Title: zgc:101744 Receptor expression-enhancing protein in Danio rerio

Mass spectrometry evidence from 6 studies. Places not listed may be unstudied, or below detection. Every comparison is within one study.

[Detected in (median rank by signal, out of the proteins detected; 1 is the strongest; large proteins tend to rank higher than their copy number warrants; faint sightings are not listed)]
gastrointestinal tract — rank 220 of 1700 (1 study)
liver — rank 780 of 5200 (1 study)
larval trunk — rank 1200 of 5700 (1 study)
embryo — rank 2100 of 5700 (2 studies, 1900 to 2200)
larva — rank 2800 of 6000 (1 study)